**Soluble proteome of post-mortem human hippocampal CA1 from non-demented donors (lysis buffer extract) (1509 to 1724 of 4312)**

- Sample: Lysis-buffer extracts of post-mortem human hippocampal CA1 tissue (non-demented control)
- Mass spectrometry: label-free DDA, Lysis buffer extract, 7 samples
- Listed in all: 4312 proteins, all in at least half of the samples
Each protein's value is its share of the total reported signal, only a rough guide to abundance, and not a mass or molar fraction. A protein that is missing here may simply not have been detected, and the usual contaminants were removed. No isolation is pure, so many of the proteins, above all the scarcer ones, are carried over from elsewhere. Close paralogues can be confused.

gene	accession	protein	amount (ppm)	detected_in	annotated_in
REXO2	Q9Y3B8	Oligoribonuclease, mitochondrial	49	7/7	mitochondrion and cytoplasm
CNPY2	Q9Y2B0	Protein canopy homolog 2	48	7/7	endoplasmic reticulum
GNB2	P62879	Guanine nucleotide-binding protein G(I)/G(S)/G(T) subunit beta-2	48	7/7	cytoplasm and perinuclear region
PFAS	O15067	Phosphoribosylformylglycinamidine synthase	48	7/7	cytoplasm
ZYX	Q15942	Zyxin	48	7/7	cytoplasm and cytoskeleton
TIMM10	P62072	Mitochondrial import inner membrane translocase subunit Tim10	48	7/7	mitochondrion
SEPTIN4	O43236	Septin-4	48	7/7	cytoplasm and cell projection
SLC25A24	Q6NUK1	Mitochondrial adenyl nucleotide antiporter SLC25A24	48	7/7	mitochondrion
PDIA6	Q15084	Protein disulfide-isomerase A6	48	7/7	endoplasmic reticulum and cell membrane
PTPA	Q15257	Serine/threonine-protein phosphatase 2A activator	48	7/7	cytoplasm and nucleus
RGS10	O43665	Regulator of G-protein signaling 10	48	7/7	cytoplasm and cytosol
ABCF1	Q8NE71	ATP-binding cassette sub-family F member 1	48	7/7	cytoplasm and nucleus
DSTN	P60981	Destrin	48	7/7	
RGS9BP	Q6ZS82	Regulator of G-protein signaling 9-binding protein	48	7/7	membrane
BORCS6	Q96GS4	BLOC-1-related complex subunit 6	48	7/7	lysosome
SLK	Q9H2G2	STE20-like serine/threonine-protein kinase	47	7/7	cytoplasm
RPS26	P62854	Small ribosomal subunit protein eS26	47	7/7	cytoplasm and cytosol
VPS26B	Q4G0F5	Vacuolar protein sorting-associated protein 26B	47	7/7	cytoplasm and membrane
KIF21A	Q7Z4S6	Kinesin-like protein KIF21A	47	7/7	cytoplasm and cytoskeleton
PSMB10	P40306	Proteasome subunit beta type-10	47	7/7	cytoplasm and nucleus
G3BP2	Q9UN86	Ras GTPase-activating protein-binding protein 2	47	7/7	cytoplasm and stress granule
TUBB	P07437	Tubulin beta chain	47	7/7	cytoplasm and cytoskeleton
F13A1	P00488	Coagulation factor XIII A chain	47	7/7	cytoplasm and secreted
ATP5ME	P56385	ATP synthase F(0) complex subunit e, mitochondrial	47	7/7	mitochondrion
GRIPAP1	Q4V328	GRIP1-associated protein 1	47	7/7	early endosome membrane and recycling endosome membrane
SUCLG2	Q96I99	Succinate--CoA ligase [GDP-forming] subunit beta, mitochondrial	47	7/7	mitochondrion
FKBP15	Q5T1M5	FK506-binding protein 15	47	7/7	cytoplasm and cell projection
PTPN11	Q06124	Tyrosine-protein phosphatase non-receptor type 11	46	7/7	cytoplasm and nucleus
AGPAT3	Q9NRZ7	1-acyl-sn-glycerol-3-phosphate acyltransferase gamma	46	7/7	endoplasmic reticulum and nucleus
SEC16A	O15027	Protein transport protein Sec16A	46	7/7	endoplasmic reticulum and Golgi
KBTBD11	O94819	Kelch repeat and BTB domain-containing protein 11	46	7/7	
NME3	Q13232	Nucleoside diphosphate kinase 3	46	7/7	mitochondrion and cytoplasm
PRPF6	O94906	Pre-mRNA-processing factor 6	46	7/7	nucleus and nucleoplasm
LZTFL1	Q9NQ48	Leucine zipper transcription factor-like protein 1	46	7/7	cytoplasm
SUMO1	P63165	Small ubiquitin-related modifier 1	46	7/7	nucleus and cytoplasm
EMC1	Q8N766	ER membrane protein complex subunit 1	46	7/7	endoplasmic reticulum
FAIM	Q9NVQ4	Fas apoptotic inhibitory molecule 1	46	7/7	cytoplasm
LRRFIP2	Q9Y608	Leucine-rich repeat flightless-interacting protein 2	46	7/7	
HMOX2	P30519	Heme oxygenase 2	46	7/7	microsome membrane and endoplasmic reticulum
SMC3	Q9UQE7	Structural maintenance of chromosomes protein 3	46	7/7	nucleus and chromosome
ACP1	P24666	Low molecular weight phosphotyrosine protein phosphatase	46	7/7	cytoplasm
PBXIP1	Q96AQ6	Pre-B-cell leukemia transcription factor-interacting protein 1	46	7/7	cytoplasm and cytoskeleton
PTER	Q96BW5	N-acetyltaurine hydrolase	46	7/7	cytoplasm and cytosol
HEXB	P07686	Beta-hexosaminidase subunit beta	46	7/7	lysosome and cytoplasmic vesicle
EYS	Q5T1H1	Protein eyes shut homolog	46	7/7	cell projection and cilium
CELF2	O95319	CUGBP Elav-like family member 2	46	7/7	nucleus and cytoplasm
MAPK3	P27361	Mitogen-activated protein kinase 3	46	7/7	cytoplasm and nucleus
PAG1	Q9NWQ8	Phosphoprotein associated with glycosphingolipid-enriched microdomains 1	46	7/7	cell membrane
EIF3J	O75822	Eukaryotic translation initiation factor 3 subunit J	46	7/7	cytoplasm
BCHE	P06276	Cholinesterase	46	7/7	secreted
VAT1	Q99536	Synaptic vesicle membrane protein VAT-1 homolog	46	7/7	cytoplasm and mitochondrion
GUK1	Q16774	Guanylate kinase	46	7/7	photoreceptor inner segment and cytoplasm
CPLX3	Q8WVH0	Complexin-3	46	7/7	synapse and cell membrane
IGHA1	P01876	Immunoglobulin heavy constant alpha 1	45	7/7	secreted and cell membrane
MYL6B	P14649	Myosin light chain 6B	45	7/7	
DPYD	Q12882	Dihydropyrimidine dehydrogenase [NADP(+)]	45	7/7	cytoplasm
RPL7A	P62424	Large ribosomal subunit protein eL8	45	7/7	cytoplasm
SUGT1	Q9Y2Z0	Protein SGT1 homolog	45	7/7	cytoplasm and nucleus
STX8	Q9UNK0	Syntaxin-8	45	7/7	membrane
SCAMP3	O14828	Secretory carrier-associated membrane protein 3	45	7/7	membrane
IDS	P22304	Iduronate 2-sulfatase	45	7/7	lysosome
CXADR	P78310	Coxsackievirus and adenovirus receptor	45	7/7	cell membrane and basolateral cell membrane
PSMD4	P55036	26S proteasome non-ATPase regulatory subunit 4	45	7/7	
RAB21	Q9UL25	Ras-related protein Rab-21	45	7/7	endoplasmic reticulum and Golgi
PSMD13	Q9UNM6	26S proteasome non-ATPase regulatory subunit 13	44	7/7	
REPS2	Q8NFH8	RalBP1-associated Eps domain-containing protein 2	44	7/7	cytoplasm
MUSTN1	Q8IVN3	Musculoskeletal embryonic nuclear protein 1	44	7/7	nucleus and cytoplasm
TGOLN2	O43493	Trans-Golgi network integral membrane protein 2	44	7/7	cell membrane and Golgi
MT1G	P13640	Metallothionein-1G	44	7/7	
SLMAP	Q14BN4	Sarcolemmal membrane-associated protein	44	7/7	cell membrane and sarcolemma
RPL3	P39023	Large ribosomal subunit protein uL3	44	7/7	nucleus and nucleolus
SUCLG1	P53597	Succinate--CoA ligase [ADP/GDP-forming] subunit alpha, mitochondrial	44	7/7	mitochondrion
RETREG2	Q8NC44	Reticulophagy regulator 2	44	6/7	endoplasmic reticulum
CORO2B	Q9UQ03	Coronin-2B	44	7/7	cytoplasm and cytoskeleton
CEMIP2	Q9UHN6	Cell surface hyaluronidase CEMIP2	44	7/7	cell membrane
RBMX	P38159	RNA-binding motif protein, X chromosome	43	7/7	nucleus
BAD	Q92934	Bcl2-associated agonist of cell death	43	7/7	mitochondrion and cytoplasm
XRCC5	P13010	X-ray repair cross-complementing protein 5	43	7/7	nucleus and nucleolus
SHANK2	Q9UPX8	SH3 and multiple ankyrin repeat domains protein 2	43	7/7	apical cell membrane and cytoplasm
TPMT	P51580	Thiopurine S-methyltransferase	43	7/7	cytoplasm
MCCC2	Q9HCC0	Methylcrotonoyl-CoA carboxylase beta chain, mitochondrial	43	7/7	mitochondrion
AP2M1	Q96CW1	AP-2 complex subunit mu	43	7/7	cell membrane and membrane
RPL11	P62913	Large ribosomal subunit protein uL5	43	7/7	nucleus and nucleolus
PSME2	Q9UL46	Proteasome activator complex subunit 2	43	7/7	
ATP5MG	O75964	ATP synthase F(0) complex subunit g, mitochondrial	43	7/7	mitochondrion
GNB3	P16520	Guanine nucleotide-binding protein G(I)/G(S)/G(T) subunit beta-3	43	7/7	
INPP5A	Q14642	Inositol polyphosphate-5-phosphatase A	43	7/7	cell membrane and cell projection
VPS29	Q9UBQ0	Vacuolar protein sorting-associated protein 29	42	7/7	cytoplasm and membrane
CACNG8	Q8WXS5	Voltage-dependent calcium channel gamma-8 subunit	42	7/7	cell membrane and postsynaptic density membrane
ARPC3	O15145	Actin-related protein 2/3 complex subunit 3	42	7/7	cytoplasm and cytoskeleton
FAIM2	Q9BWQ8	Protein lifeguard 2	42	7/7	cell membrane and membrane raft
SOD3	P08294	Extracellular superoxide dismutase [Cu-Zn]	42	7/7	secreted and extracellular space
BCKDHA	P12694	2-oxoisovalerate dehydrogenase subunit alpha, mitochondrial	42	7/7	mitochondrion
TIMP3	P35625	Metalloproteinase inhibitor 3	42	7/7	secreted and extracellular space
SAMM50	Q9Y512	Sorting and assembly machinery component 50 homolog	42	7/7	mitochondrion and cytoplasm
RHOB	P62745	Rho-related GTP-binding protein RhoB	42	7/7	late endosome membrane and cell membrane
HTRA2	O43464	Serine protease HTRA2, mitochondrial	42	7/7	mitochondrion and endoplasmic reticulum
ROM1	Q03395	Rod outer segment membrane protein 1	42	7/7	photoreceptor inner segment membrane and photoreceptor outer segment membrane
HABP4	Q5JVS0	Intracellular hyaluronan-binding protein 4	42	7/7	nucleus and cytoplasm
MAP1S	Q66K74	Microtubule-associated protein 1S	42	7/7	nucleus and cytoplasm
SLC25A3	Q00325	Solute carrier family 25 member 3	42	7/7	mitochondrion
PHB2	Q99623	Prohibitin-2	42	7/7	mitochondrion and cytoplasm
MYO6	Q9UM54	Unconventional myosin-VI	42	7/7	Golgi and nucleus
HSBP1	O75506	Heat shock factor-binding protein 1	42	7/7	nucleus
NDUFC2	O95298	NADH dehydrogenase [ubiquinone] 1 subunit C2	42	7/7	mitochondrion
SNRPA1	P09661	U2 small nuclear ribonucleoprotein A'	42	7/7	nucleus
EMD	P50402	Emerin	42	7/7	nucleus
REEP5	Q00765	Receptor expression-enhancing protein 5	42	7/7	endoplasmic reticulum and sarcoplasmic reticulum membrane
ABI2	Q9NYB9	Abl interactor 2	42	7/7	cytoplasm and nucleus
AHSA1	O95433	Activator of 90 kDa heat shock protein ATPase homolog 1	42	7/7	cytoplasm and cytosol
HUWE1	Q7Z6Z7	E3 ubiquitin-protein ligase HUWE1	41	7/7	cytoplasm and nucleus
DEK	P35659	Protein DEK	41	7/7	nucleus
APEX1	P27695	DNA repair nuclease/redox regulator APEX1	41	7/7	nucleus and nucleolus
PSMC6	P62333	26S proteasome regulatory subunit 10B	41	7/7	cytoplasm and nucleus
NCEH1	Q6PIU2	Neutral cholesterol ester hydrolase 1	41	7/7	cell membrane and microsome
THOC7	Q6I9Y2	THO complex subunit 7	41	6/7	cytoplasm and nucleus
SNPH	O15079	Syntaphilin	41	7/7	membrane and synapse
ANP32CP	O43423	Putative uncharacterized protein ANP32CP	41	7/7	
IGLL5	B9A064	Immunoglobulin lambda-like polypeptide 5	41	7/7	secreted
NDP	Q00604	Norrin	41	7/7	secreted
EPS15	P42566	Epidermal growth factor receptor substrate 15	41	7/7	cytoplasm and cell membrane
MPI	P34949	Mannose-6-phosphate isomerase	41	7/7	cytoplasm
RBM10	P98175	RNA-binding protein 10	41	7/7	nucleus
NDEL1	Q9GZM8	Nuclear distribution protein nudE-like 1	41	7/7	cytoplasm and cytoskeleton
UROD	P06132	Uroporphyrinogen decarboxylase	41	7/7	cytoplasm and cytosol
CTH	P32929	Cystathionine gamma-lyase	41	7/7	cytoplasm
SERPINB1	P30740	Leukocyte elastase inhibitor	41	7/7	secreted and cytoplasm
PRMT5	O14744	Protein arginine N-methyltransferase 5	41	7/7	cytoplasm and nucleus
PPM1H	Q9ULR3	Protein phosphatase 1H	41	7/7	nucleus and cytoplasm
CPE	P16870	Carboxypeptidase E	41	7/7	cytoplasmic vesicle and secretory vesicle
NAPA	P54920	Alpha-soluble NSF attachment protein	41	7/7	cell membrane
BSDC1	Q9NW68	BSD domain-containing protein 1	41	7/7	
KAZN	Q674X7	Kazrin	40	7/7	cytoplasm and cytoskeleton
SHROOM2	Q13796	Protein Shroom2	40	7/7	apical cell membrane and cell junction
LCTL	Q6UWM7	Lactase-like protein	40	7/7	endoplasmic reticulum
TMEM163	Q8TC26	Transmembrane protein 163	40	7/7	cytoplasmic vesicle and secretory vesicle
CPT2	P23786	Carnitine O-palmitoyltransferase 2, mitochondrial	40	7/7	mitochondrion
ISYNA1	Q9NPH2	Inositol-3-phosphate synthase 1	40	7/7	cytoplasm
NACA	E9PAV3	Nascent polypeptide-associated complex subunit alpha, muscle-specific form	40	7/7	cytoplasm and nucleus
PABPC4	Q13310	Polyadenylate-binding protein 4	40	7/7	cytoplasm
RS1	O15537	Retinoschisin	40	7/7	secreted and cell membrane
CTNNB1	P35222	Catenin beta-1	40	7/7	cytoplasm and nucleus
RHOA	P61586	Transforming protein RhoA	40	7/7	cell membrane and cytoplasm
RAB11FIP5	Q9BXF6	Rab11 family-interacting protein 5	40	7/7	cytoplasm and recycling endosome membrane
LGALSL	Q3ZCW2	Galectin-related protein	40	7/7	
LPCAT1	Q8NF37	Lysophosphatidylcholine acyltransferase 1	40	7/7	endoplasmic reticulum and Golgi
DCTPP1	Q9H773	dCTP pyrophosphatase 1	40	6/7	mitochondrion and nucleus
DNAJC9	Q8WXX5	DnaJ homolog subfamily C member 9	40	7/7	nucleus and cytoplasm
NDUFA7	O95182	NADH dehydrogenase [ubiquinone] 1 alpha subcomplex subunit 7	40	7/7	mitochondrion
EPN2	O95208	Epsin-2	40	7/7	cytoplasm and cytoplasmic vesicle
SLC25A5	P05141	ADP/ATP translocase 2	40	7/7	mitochondrion and membrane
UBA3	Q8TBC4	NEDD8-activating enzyme E1 catalytic subunit	40	7/7	
CRYZL1	O95825	Quinone oxidoreductase-like protein 1	39	7/7	early endosome
INF2	Q27J81	Inverted formin-2	39	7/7	cytoplasm and perinuclear region
NAGK	Q9UJ70	N-acetyl-D-glucosamine kinase	39	7/7	
DCLK2	Q8N568	Serine/threonine-protein kinase DCLK2	39	7/7	cytoplasm and cytoskeleton
DNAJC11	Q9NVH1	DnaJ homolog subfamily C member 11	39	7/7	mitochondrion
UBE2O	Q9C0C9	(E3-independent) E2 ubiquitin-conjugating enzyme	39	7/7	cytoplasm and nucleus
NAP1L1	P55209	Nucleosome assembly protein 1-like 1	39	7/7	nucleus and melanosome
MAP1LC3B	Q9GZQ8	Microtubule-associated protein 1 light chain 3 beta	39	7/7	cytoplasmic vesicle and autophagosome membrane
RAB3C	Q96E17	Ras-related protein Rab-3C	39	7/7	cell membrane
B4GAT1	O43505	Beta-1,4-glucuronyltransferase 1	39	7/7	Golgi
PPP1CB	P62140	Serine/threonine-protein phosphatase PP1-beta catalytic subunit	39	7/7	cytoplasm and nucleus
TXN2	Q99757	Thioredoxin, mitochondrial	39	7/7	mitochondrion
TMX1	Q9H3N1	Thioredoxin-related transmembrane protein 1	39	7/7	endoplasmic reticulum and mitochondrion
LYZ	P61626	Lysozyme C	39	7/7	secreted
PGRMC2	O15173	Membrane-associated progesterone receptor component 2	39	7/7	membrane and nucleus
FDPS	P14324	Farnesyl pyrophosphate synthase	39	7/7	cytoplasm
MAGI2	Q86UL8	Membrane-associated guanylate kinase, WW and PDZ domain-containing protein 2	39	7/7	cytoplasm and late endosome
VPS53	Q5VIR6	Vacuolar protein sorting-associated protein 53 homolog	39	7/7	Golgi and endosome membrane
RAPGEF2	Q9Y4G8	Rap guanine nucleotide exchange factor 2	39	7/7	cytoplasm and perinuclear region
GGT7	Q9UJ14	Glutathione hydrolase 7	39	7/7	membrane
SLC1A4	P43007	Neutral amino acid transporter A	38	7/7	membrane and melanosome
S100A10	P60903	Protein S100-A10	38	7/7	
RPN2	P04844	Dolichyl-diphosphooligosaccharide--protein glycosyltransferase subunit 2	38	7/7	endoplasmic reticulum
MAT2B	Q9NZL9	Methionine adenosyltransferase 2 subunit beta	38	7/7	
NACAD	O15069	NAC-alpha domain-containing protein 1	38	7/7	cytoplasm and nucleus
UGGT1	Q9NYU2	UDP-glucose:glycoprotein glucosyltransferase 1	38	7/7	endoplasmic reticulum
PPP6R2	O75170	Serine/threonine-protein phosphatase 6 regulatory subunit 2	38	7/7	cytoplasm
CMPK1	P30085	UMP-CMP kinase	38	7/7	nucleus and cytoplasm
COX6C	P09669	Cytochrome c oxidase subunit 6C	38	7/7	mitochondrion
AP2A1	O95782	AP-2 complex subunit alpha-1	38	7/7	cell membrane and membrane
USP7	Q93009	Ubiquitin carboxyl-terminal hydrolase 7	38	7/7	nucleus and cytoplasm
HSD17B12	Q53GQ0	Very-long-chain 3-oxoacyl-CoA reductase	38	7/7	endoplasmic reticulum
FAM162A	Q96A26	Protein FAM162A	38	7/7	mitochondrion
SDHB	P21912	Succinate dehydrogenase [ubiquinone] iron-sulfur subunit, mitochondrial	38	7/7	mitochondrion
LRRFIP1	Q32MZ4	Leucine-rich repeat flightless-interacting protein 1	38	7/7	nucleus and cytoplasm
LRPAP1	P30533	Alpha-2-macroglobulin receptor-associated protein	38	7/7	rough endoplasmic reticulum lumen and endoplasmic reticulum
HCFC1	P51610	Host cell factor 1	38	7/7	cytoplasm and nucleus
PANK4	Q9NVE7	4'-phosphopantetheine phosphatase	38	7/7	cytoplasm
PSMD11	O00231	26S proteasome non-ATPase regulatory subunit 11	38	7/7	nucleus and cytoplasm
CPNE3	O75131	Copine-3	38	7/7	nucleus and cytoplasm
NGFR	P08138	Tumor necrosis factor receptor superfamily member 16	38	7/7	cell membrane and cytoplasm
PLS3	P13797	Plastin-3	37	7/7	cytoplasm
SUOX	P51687	Sulfite oxidase, mitochondrial	37	7/7	mitochondrion
EIF3CL	B5ME19	Eukaryotic translation initiation factor 3 subunit C-like protein	37	7/7	cytoplasm
MAP6D1	Q9H9H5	MAP6 domain-containing protein 1	37	7/7	Golgi and cytoplasm
SH3GLB2	Q9NR46	Endophilin-B2	37	7/7	cytoplasm
KARS1	Q15046	Lysine--tRNA ligase	37	7/7	cytoplasm and cytosol
DUT	P33316	Deoxyuridine 5'-triphosphate nucleotidohydrolase, mitochondrial	37	7/7	nucleus and mitochondrion
IPO5	O00410	Importin-5	37	7/7	cytoplasm and nucleus
CLSTN1	O94985	Calsyntenin-1	37	7/7	postsynaptic cell membrane and endoplasmic reticulum
AP3D1	O14617	AP-3 complex subunit delta-1	37	7/7	cytoplasm and Golgi
ABI1	Q8IZP0	Abl interactor 1	37	7/7	cytoplasm and nucleus
RPP25	Q9BUL9	Ribonuclease P protein subunit p25	37	7/7	nucleus and nucleolus
SDHAF2	Q9NX18	Succinate dehydrogenase assembly factor 2, mitochondrial	37	7/7	mitochondrion
CBL	P22681	E3 ubiquitin-protein ligase CBL	37	7/7	cytoplasm and cell membrane
MYO18A	Q92614	Unconventional myosin-XVIIIa	37	7/7	Golgi and cytoplasm
AOC2	O75106	Amine oxidase [copper-containing] 2	37	7/7	cell membrane and cytoplasm
SCRN2	Q96FV2	Secernin-2	37	7/7	
ABCB7	O75027	Iron-sulfur clusters transporter ABCB7, mitochondrial	37	7/7	mitochondrion
NDRG1	Q92597	Protein NDRG1	37	7/7	cytoplasm and cytosol
NT5E	P21589	5'-nucleotidase	36	7/7	cell membrane
INPP5J	Q15735	Phosphatidylinositol 4,5-bisphosphate 5-phosphatase A	36	7/7	cytoplasm
SAFB	Q15424	Scaffold attachment factor B1	36	7/7	nucleus
ITM2B	Q9Y287	Integral membrane protein 2B	36	7/7	Golgi and cell membrane